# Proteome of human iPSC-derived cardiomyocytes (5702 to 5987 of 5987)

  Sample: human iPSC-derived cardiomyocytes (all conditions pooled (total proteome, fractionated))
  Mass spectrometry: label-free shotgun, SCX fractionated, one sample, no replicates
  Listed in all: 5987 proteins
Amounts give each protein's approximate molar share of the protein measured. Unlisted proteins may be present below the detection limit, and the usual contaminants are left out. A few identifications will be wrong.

  ICE1 (Little elongation complex subunit 1) [0.25 ppm]
  ZNF219 (Zinc finger protein 219) [0.25 ppm]
  CSPG4 (Chondroitin sulfate proteoglycan 4) [0.25 ppm]
  BCAR1 (Breast cancer anti-estrogen resistance protein 1) [0.25 ppm]
  MCC (Colorectal mutant cancer protein) [0.25 ppm]
  SMG8 (Nonsense-mediated mRNA decay factor SMG8) [0.25 ppm]
  OPHN1 (Oligophrenin-1) [0.25 ppm]
  OSMR (Oncostatin-M-specific receptor subunit beta) [0.25 ppm]
  FBXO40 (F-box only protein 40) [0.25 ppm]
  ZNF516 (Zinc finger protein 516) [0.25 ppm]
  PDE4D (3',5'-cyclic-AMP phosphodiesterase 4D) [0.25 ppm]
  MAP4K3 (Mitogen-activated protein kinase kinase kinase kinase 3) [0.25 ppm]
  CENPC (Centromere protein C) [0.25 ppm]
  CCDC42 (Coiled-coil domain-containing protein 42) [0.25 ppm]
  ZNF407 (Zinc finger protein 407) [0.25 ppm]
  MYH16 (Putative uncharacterized protein MYH16) [0.25 ppm]
  DDX60L (Probable ATP-dependent RNA helicase DDX60-like) [0.24 ppm]
  TBC1D2B (TBC1 domain family member 2B) [0.24 ppm]
  SCML2 (Sex comb on midleg-like protein 2) [0.24 ppm]
  TNXB (Tenascin-X) [0.24 ppm]
  FAM78B (Protein FAM78B) [0.24 ppm]
  C2CD3 (C2 domain-containing protein 3) [0.24 ppm]
  UNK (RING finger protein unkempt homolog) [0.24 ppm]
  TNS3 (Tensin-3) [0.24 ppm]
  PJA1 (E3 ubiquitin-protein ligase Praja-1) [0.24 ppm]
  PXK (PX domain-containing protein kinase-like protein) [0.24 ppm]
  CEP170B (Centrosomal protein of 170 kDa protein B) [0.24 ppm]
  ZNF318 (Zinc finger protein 318) [0.24 ppm]
  PTPRG (Receptor-type tyrosine-protein phosphatase gamma) [0.24 ppm]
  L1TD1 (LINE-1 type transposase domain-containing protein 1) [0.24 ppm]
  NINL (Ninein-like protein) [0.24 ppm]
  ROBO3 (Roundabout homolog 3) [0.23 ppm]
  AHI1 (Jouberin) [0.23 ppm]
  AKAP6 (A-kinase anchor protein 6) [0.23 ppm]
  KATNAL1 (Katanin p60 ATPase-containing subunit A-like 1) [0.23 ppm]
  PLCG1 (1-phosphatidylinositol 4,5-bisphosphate phosphodiesterase gamma-1) [0.23 ppm]
  SKAP2 (Src kinase-associated phosphoprotein 2) [0.23 ppm]
  TENM2 (Teneurin-2) [0.23 ppm]
  MYH1 (Myosin-1) [0.23 ppm]
  TMEM151A (Transmembrane protein 151A) [0.23 ppm]
  KDM6B (Lysine-specific demethylase 6B) [0.23 ppm]
  VPS13B (Intermembrane lipid transfer protein VPS13B) [0.23 ppm]
  TJAP1 (Tight junction-associated protein 1) [0.23 ppm]
  WDR11 (WD repeat-containing protein 11) [0.23 ppm]
  GLE1 (mRNA export factor GLE1) [0.23 ppm]
  ANKRD35 (Ankyrin repeat domain-containing protein 35) [0.23 ppm]
  IRX4 (Iroquois-class homeodomain protein IRX-4) [0.23 ppm]
  SCAPER (S phase cyclin A-associated protein in the endoplasmic reticulum) [0.22 ppm]
  LYST (Lysosomal-trafficking regulator) [0.22 ppm]
  CCDC102B (Coiled-coil domain-containing protein 102B) [0.22 ppm]
  PPP1R9A (Neurabin-1) [0.22 ppm]
  PCSK5 (Proprotein convertase subtilisin/kexin type 5) [0.22 ppm]
  HMCN2 (Hemicentin-2) [0.22 ppm]
  KIFC1 (Kinesin-like protein KIFC1) [0.22 ppm]
  RNF213 (E3 ubiquitin-protein ligase RNF213) [0.21 ppm]
  SNX17 (Sorting nexin-17) [0.21 ppm]
  FBN1 (Fibrillin-1) [0.21 ppm]
  SFMBT2 (Scm-like with four MBT domains protein 2) [0.21 ppm]
  ARHGAP6 (Rho GTPase-activating protein 6) [0.21 ppm]
  LRRC37A (Leucine-rich repeat-containing protein 37A) [0.21 ppm]
  ANKHD1 (Ankyrin repeat and KH domain-containing protein 1) [0.21 ppm]
  SH3PXD2A (SH3 and PX domain-containing protein 2A) [0.21 ppm]
  IKBKB (Inhibitor of nuclear factor kappa-B kinase subunit beta) [0.21 ppm]
  DAB2IP (Disabled homolog 2-interacting protein) [0.21 ppm]
  ARHGEF11 (Rho guanine nucleotide exchange factor 11) [0.21 ppm]
  PKIA (cAMP-dependent protein kinase inhibitor alpha) [0.21 ppm]
  KANK1 (KN motif and ankyrin repeat domain-containing protein 1) [0.21 ppm]
  RYR3 (Ryanodine receptor 3) [0.21 ppm]
  RC3H2/RC3H1 (Roquin-2) [0.2 ppm]
  FRMD4B (FERM domain-containing protein 4B) [0.2 ppm]
  DYNC2H1 (Cytoplasmic dynein 2 heavy chain 1) [0.2 ppm]
  PALM3 (Paralemmin-3) [0.2 ppm]
  TMEM120B (Transmembrane protein 120B) [0.2 ppm]
  NOM1 (Nucleolar MIF4G domain-containing protein 1) [0.2 ppm]
  TRIO (Triple functional domain protein) [0.2 ppm]
  ITPR1 (Inositol 1,4,5-trisphosphate-gated calcium channel ITPR1) [0.19 ppm]
  PYHIN1 (Pyrin and HIN domain-containing protein 1) [0.19 ppm]
  CARD11/CARD9 (Caspase recruitment domain-containing protein 11) [0.19 ppm]
  TDRD15 (Tudor domain-containing protein 15) [0.19 ppm]
  ZSCAN26 (Zinc finger and SCAN domain-containing protein 26) [0.19 ppm]
  LIMS2 (LIM and senescent cell antigen-like-containing domain protein 2) [0.19 ppm]
  NR2F6/NR2F2/NR2F1 (Nuclear receptor subfamily 2 group F member 6) [0.19 ppm]
  HOOK1 (Protein Hook homolog 1) [0.19 ppm]
  DHX8 (ATP-dependent RNA helicase DHX8) [0.19 ppm]
  CXXC1 (CXXC-type zinc finger protein 1) [0.19 ppm]
  SPECC1L (Cytospin-A) [0.19 ppm]
  IGF1R (Insulin-like growth factor 1 receptor) [0.19 ppm]
  SPATA21 (Spermatogenesis-associated protein 21) [0.19 ppm]
  POMGNT1 (Protein O-linked-mannose beta-1,2-N-acetylglucosaminyltransferase 1) [0.19 ppm]
  TAF4B (Transcription initiation factor TFIID subunit 4B) [0.18 ppm]
  SSH3 (Protein phosphatase Slingshot homolog 3) [0.18 ppm]
  GXYLT1 (Glucoside xylosyltransferase 1) [0.18 ppm]
  Q8IWY7 (Keratin, type II cytoskeletal 8) [0.18 ppm]
  SEPSECS (O-phosphoseryl-tRNA(Sec) selenium transferase) [0.18 ppm]
  SERPINB1 (Leukocyte elastase inhibitor) [0.18 ppm]
  RSC1A1 (Regulatory solute carrier protein family 1 member 1) [0.18 ppm]
  DNAH5 (Dynein axonemal heavy chain 5) [0.18 ppm]
  CENPI (Centromere protein I) [0.18 ppm]
  FRY (Protein furry homolog) [0.18 ppm]
  DPY19L3 (Protein C-mannosyl-transferase DPY19L3) [0.17 ppm]
  PPARGC1B (Peroxisome proliferator-activated receptor gamma coactivator 1-beta) [0.17 ppm]
  TTLL4 (Tubulin monoglutamylase TTLL4) [0.17 ppm]
  MED1 (Mediator of RNA polymerase II transcription subunit 1) [0.17 ppm]
  SYNJ1 (Synaptojanin-1) [0.17 ppm]
  CYP27A1 (Sterol 26-hydroxylase, mitochondrial) [0.17 ppm]
  SRCAP (Helicase SRCAP) [0.17 ppm]
  DNAH2 (Dynein axonemal heavy chain 2) [0.17 ppm]
  DCAF1 (DDB1- and CUL4-associated factor 1) [0.17 ppm]
  LIG4 (DNA ligase 4) [0.17 ppm]
  CHD6 (Chromodomain-helicase-DNA-binding protein 6) [0.17 ppm]
  CEP350 (Centrosome-associated protein 350) [0.17 ppm]
  PEAK1 (Inactive tyrosine-protein kinase PEAK1) [0.17 ppm]
  KIF4A (Chromosome-associated kinesin KIF4A) [0.17 ppm]
  MAP3K3 (Mitogen-activated protein kinase kinase kinase 3) [0.17 ppm]
  ARID2 (AT-rich interactive domain-containing protein 2) [0.16 ppm]
  MYT1 (Myelin transcription factor 1) [0.16 ppm]
  FAM120C (Constitutive coactivator of PPAR-gamma-like protein 2) [0.16 ppm]
  CCDC63 (Coiled-coil domain-containing protein 63) [0.16 ppm]
  AMOT (Angiomotin) [0.16 ppm]
  MED14 (Mediator of RNA polymerase II transcription subunit 14) [0.16 ppm]
  DEPDC1 (DEP domain-containing protein 1A) [0.16 ppm]
  ATL1 (Atlastin-1) [0.16 ppm]
  VAV2 (Guanine nucleotide exchange factor VAV2) [0.16 ppm]
  CORO2A (Coronin-2A) [0.16 ppm]
  PLCB1 (1-phosphatidylinositol 4,5-bisphosphate phosphodiesterase beta-1) [0.16 ppm]
  ADGRL3 (Latrophilin-3) [0.15 ppm]
  KDM2B (Lysine-specific demethylase 2B) [0.15 ppm]
  PLCG2 (1-phosphatidylinositol 4,5-bisphosphate phosphodiesterase gamma-2) [0.15 ppm]
  RABGAP1L (Rab GTPase-activating protein 1-like) [0.15 ppm]
  PEX1 (Peroxisomal ATPase PEX1) [0.15 ppm]
  PREX2 (Phosphatidylinositol 3,4,5-trisphosphate-dependent Rac exchanger 2 protein) [0.15 ppm]
  CCDC15 (Coiled-coil domain-containing protein 15) [0.15 ppm]
  EPB41L1 (Band 4.1-like protein 1) [0.15 ppm]
  NOTCH1 (Neurogenic locus notch homolog protein 1) [0.15 ppm]
  SPINK5 (Serine protease inhibitor Kazal-type 5) [0.14 ppm]
  ZWINT (Outer kinetochore KNL1 complex subunit ZWINT) [0.14 ppm]
  YBX2 (Y-box-binding protein 2) [0.14 ppm]
  CEP85L (Centrosomal protein of 85 kDa-like) [0.14 ppm]
  ATOSA (Atos homolog protein A) [0.14 ppm]
  CRB1 (Protein crumbs homolog 1) [0.14 ppm]
  NKTR (NK-tumor recognition protein) [0.14 ppm]
  EHMT2 (Histone-lysine N-methyltransferase EHMT2) [0.14 ppm]
  ANKRD31 (Ankyrin repeat domain-containing protein 31) [0.14 ppm]
  C2CD2L (Phospholipid transfer protein C2CD2L) [0.14 ppm]
  SFSWAP (Splicing factor, suppressor of white-apricot homolog) [0.14 ppm]
  MICALL1 (MICAL-like protein 1) [0.14 ppm]
  FN3KRP (Ketosamine-3-kinase) [0.14 ppm]
  AP4E1 (AP-4 complex subunit epsilon-1) [0.13 ppm]
  TDRD10 (Tudor domain-containing protein 10) [0.13 ppm]
  KDM5A (Lysine-specific demethylase 5A) [0.13 ppm]
  HERC1 (Probable E3 ubiquitin-protein ligase HERC1) [0.13 ppm]
  SZT2 (KICSTOR complex protein SZT2) [0.13 ppm]
  ZNF106 (Zinc finger protein 106) [0.13 ppm]
  ABCA13 (ATP-binding cassette sub-family A member 13) [0.13 ppm]
  BTAF1 (TATA-binding protein-associated factor 172) [0.12 ppm]
  SEPTIN4 (Septin-4) [0.12 ppm]
  BMPR2 (Bone morphogenetic protein receptor type-2) [0.12 ppm]
  HID1 (Protein HID1) [0.12 ppm]
  ARMC9 (LisH domain-containing protein ARMC9) [0.12 ppm]
  ABCA12 (Glucosylceramide transporter ABCA12) [0.12 ppm]
  PRUNE2 (Protein prune homolog 2) [0.12 ppm]
  FAM170B (Protein FAM170B) [0.12 ppm]
  FBXW11/BTRC (F-box/WD repeat-containing protein 11) [0.12 ppm]
  TFAP4 (Transcription factor AP-4) [0.12 ppm]
  CSMD3 (CUB and sushi domain-containing protein 3) [0.12 ppm]
  FANCI (Fanconi anemia group I protein) [0.12 ppm]
  CCDC30 (Coiled-coil domain-containing protein 30) [0.12 ppm]
  TSEN34 (tRNA-splicing endonuclease subunit Sen34) [0.12 ppm]
  ABCA1 (Phospholipid-transporting ATPase ABCA1) [0.12 ppm]
  CBX6 (Chromobox protein homolog 6) [0.12 ppm]
  ZRSR2P1 (U2 small nuclear ribonucleoprotein auxiliary factor 35 kDa subunit-related protein 1) [0.11 ppm]
  SENP7 (Sentrin-specific protease 7) [0.11 ppm]
  BLTP1 (Bridge-like lipid transfer protein family member 1) [0.11 ppm]
  PIWIL2 (Piwi-like protein 2) [0.11 ppm]
  CCDC81 (Coiled-coil domain-containing protein 81) [0.11 ppm]
  SIX6OS1 (Protein SIX6OS1) [0.11 ppm]
  TRAPPC8 (Trafficking protein particle complex subunit 8) [0.11 ppm]
  KIAA1671 (Uncharacterized protein KIAA1671) [0.11 ppm]
  CLCN7 (H(+)/Cl(-) exchange transporter 7) [0.11 ppm]
  BICRAL (BRD4-interacting chromatin-remodeling complex-associated protein-like) [0.1 ppm]
  POLR3B (DNA-directed RNA polymerase III subunit RPC2) [0.1 ppm]
  CEP43 (Centrosomal protein 43) [0.1 ppm]
  MYH15 (Myosin-15) [0.1 ppm]
  ADAMTS19 (A disintegrin and metalloproteinase with thrombospondin motifs 19) [0.1 ppm]
  SOS1 (Son of sevenless homolog 1) [0.099 ppm]
  NUF2 (Kinetochore protein Nuf2) [0.097 ppm]
  SBF1 (Myotubularin-related protein 5) [0.096 ppm]
  DNAH10 (Dynein axonemal heavy chain 10) [0.094 ppm]
  TTF1 (Transcription termination factor 1) [0.093 ppm]
  LRRIQ1 (Leucine-rich repeat- and IQ domain-containing protein 1) [0.093 ppm]
  RSBN1L (Lysine-specific demethylase RSBN1L) [0.092 ppm]
  CORO1A (Coronin-1A) [0.092 ppm]
  BAZ2A (Bromodomain adjacent to zinc finger domain protein 2A) [0.091 ppm]
  TTC28 (Tetratricopeptide repeat protein 28) [0.09 ppm]
  ZNF551 (Zinc finger protein 551) [0.09 ppm]
  CDC42BPA (Serine/threonine-protein kinase MRCK alpha) [0.089 ppm]
  SMAD4 (Mothers against decapentaplegic homolog 4) [0.089 ppm]
  ANKS1A (Ankyrin repeat and SAM domain-containing protein 1A) [0.088 ppm]
  ESCO1 (N-acetyltransferase ESCO1) [0.086 ppm]
  PDE5A (cGMP-specific 3',5'-cyclic phosphodiesterase) [0.086 ppm]
  PPM1K (Protein phosphatase Mn(2+)-dependent 1K) [0.086 ppm]
  EED (Polycomb protein EED) [0.085 ppm]
  LRP4 (Low-density lipoprotein receptor-related protein 4) [0.085 ppm]
  NBR1 (Next to BRCA1 gene 1 protein) [0.084 ppm]
  PLA2G4B/JMJD7 (Cytosolic phospholipase A2 beta) [0.081 ppm]
  MEF2D (Myocyte-specific enhancer factor 2D) [0.081 ppm]
  GAS2L2 (GAS2-like protein 2) [0.079 ppm]
  TNRC6B (Trinucleotide repeat-containing gene 6B protein) [0.078 ppm]
  TTC3 (E3 ubiquitin-protein ligase TTC3) [0.078 ppm]
  UAP1L1 (UDP-N-acetylhexosamine pyrophosphorylase-like protein 1) [0.077 ppm]
  TEX11 (Testis-expressed protein 11) [0.076 ppm]
  LOXHD1 (Lipoxygenase homology domain-containing protein 1) [0.075 ppm]
  FBXL18 (F-box/LRR-repeat protein 18) [0.075 ppm]
  BIRC6 (Dual E2 ubiquitin-conjugating enzyme/E3 ubiquitin-protein ligase BIRC6) [0.075 ppm]
  CEP126 (Centrosomal protein of 126 kDa) [0.073 ppm]
  CRYBG3 (Very large A-kinase anchor protein) [0.073 ppm]
  ZKSCAN8 (Zinc finger protein with KRAB and SCAN domains 8) [0.073 ppm]
  ANKRD30A (Ankyrin repeat domain-containing protein 30A) [0.073 ppm]
  UBR2 (E3 ubiquitin-protein ligase UBR2) [0.072 ppm]
  JAK1 (Tyrosine-protein kinase JAK1) [0.072 ppm]
  LONRF3 (LON peptidase N-terminal domain and RING finger protein 3) [0.07 ppm]
  OSBP2 (Oxysterol-binding protein 2) [0.068 ppm]
  CHPF2 (Chondroitin sulfate glucuronyltransferase) [0.065 ppm]
  METTL25 (Probable methyltransferase-like protein 25) [0.065 ppm]
  NCOA3 (Nuclear receptor coactivator 3) [0.065 ppm]
  CNTN5 (Contactin-5) [0.064 ppm]
  APC (Adenomatous polyposis coli protein) [0.063 ppm]
  CCDC178 (Coiled-coil domain-containing protein 178) [0.062 ppm]
  CHD3 (Chromodomain-helicase-DNA-binding protein 3) [0.061 ppm]
  ST7 (Suppressor of tumorigenicity 7 protein) [0.061 ppm]
  AKAP11 (A-kinase anchor protein 11) [0.06 ppm]
  EFCAB8 (WD repeat-containing protein on Y chromosome) [0.059 ppm]
  POLA1 (DNA polymerase alpha catalytic subunit) [0.059 ppm]
  PKN1 (Serine/threonine-protein kinase N1) [0.058 ppm]
  TTC6 (Tetratricopeptide repeat domain 6) [0.056 ppm]
  REPS2 (RalBP1-associated Eps domain-containing protein 2) [0.055 ppm]
  PIEZO2 (Piezo-type mechanosensitive ion channel component 2) [0.055 ppm]
  KALRN (Kalirin) [0.055 ppm]
  KCNB1 (Potassium voltage-gated channel subfamily B member 1) [0.054 ppm]
  EHBP1 (EH domain-binding protein 1) [0.053 ppm]
  MCTP2 (Multiple C2 and transmembrane domain-containing protein 2) [0.051 ppm]
  BSN (Protein bassoon) [0.05 ppm]
  ERBB4 (Receptor tyrosine-protein kinase erbB-4) [0.05 ppm]
  DNAH9 (Dynein axonemal heavy chain 9) [0.048 ppm]
  ZFC3H1 (Zinc finger C3H1 domain-containing protein) [0.048 ppm]
  CELSR3 (Cadherin EGF LAG seven-pass G-type receptor 3) [0.048 ppm]
  INTS6 (Integrator complex subunit 6) [0.046 ppm]
  PRKD1 (Serine/threonine-protein kinase D1) [0.045 ppm]
  PCDH18 (Protocadherin-18) [0.045 ppm]
  ENPEP (Glutamyl aminopeptidase) [0.045 ppm]
  CPAP (Centrosomal P4.1-associated protein) [0.044 ppm]
  DAB2 (Disabled homolog 2) [0.041 ppm]
  VWF (von Willebrand factor) [0.041 ppm]
  KCNH7 (Voltage-gated inwardly rectifying potassium channel KCNH7) [0.041 ppm]
  SIRT1 (NAD-dependent protein deacetylase sirtuin-1) [0.041 ppm]
  ZFX (Zinc finger X-chromosomal protein) [0.04 ppm]
  BTNL8 (Butyrophilin-like protein 8) [0.039 ppm]
  SMG7 (Nonsense-mediated mRNA decay factor SMG7) [0.038 ppm]
  SLC28A3 (Solute carrier family 28 member 3) [0.038 ppm]
  GABRG2 (Gamma-aminobutyric acid receptor subunit gamma-2) [0.038 ppm]
  NFXL1 (NF-X1-type zinc finger protein NFXL1) [0.036 ppm]
  REST (RE1-silencing transcription factor) [0.036 ppm]
  ZC3H3 (Zinc finger CCCH domain-containing protein 3) [0.036 ppm]
  NCOA2 (Nuclear receptor coactivator 2) [0.034 ppm]
  DNAJC28 (DnaJ homolog subfamily C member 28) [0.032 ppm]
  SDCCAG8 (Serologically defined colon cancer antigen 8) [0.032 ppm]
  MME (Neprilysin) [0.03 ppm]
  SSH2 (Protein phosphatase Slingshot homolog 2) [0.03 ppm]
  COL24A1 (Collagen alpha-1(XXIV) chain) [0.027 ppm]
  MUC5AC (Mucin-5AC) [0.027 ppm]
  TCF12 (Transcription factor 12) [0.025 ppm]
  PTPN13 (Tyrosine-protein phosphatase non-receptor type 13) [0.025 ppm]
  FAM81A (Protein FAM81A) [0.025 ppm]
  SORCS3 (VPS10 domain-containing receptor SorCS3) [0.022 ppm]
  KMT2C (Histone-lysine N-methyltransferase 2C) [0.017 ppm]
  DNAH11 (Dynein axonemal heavy chain 11) [0.016 ppm]
  NBEAL1 (Neurobeachin-like protein 1) [0.015 ppm]
  ZSWIM5 (Zinc finger SWIM domain-containing protein 5) [0.015 ppm]
  EFCAB7 (EF-hand calcium-binding domain-containing protein 7) [0.014 ppm]
  ARHGAP31 (Rho GTPase-activating protein 31) [0.013 ppm]
  KIRREL3 (Kin of IRRE-like protein 3) [0.012 ppm]
  RP1 (Oxygen-regulated protein 1) [0.01 ppm]
  MTCL2 (Microtubule cross-linking factor 2) [0.0091 ppm]
  KIF1A (Kinesin-like protein KIF1A) [0.0088 ppm]
  DOCK11 (Dedicator of cytokinesis protein 11) [0.0073 ppm]
  CACNA1B (Voltage-dependent N-type calcium channel subunit alpha-1B) [0.006 ppm]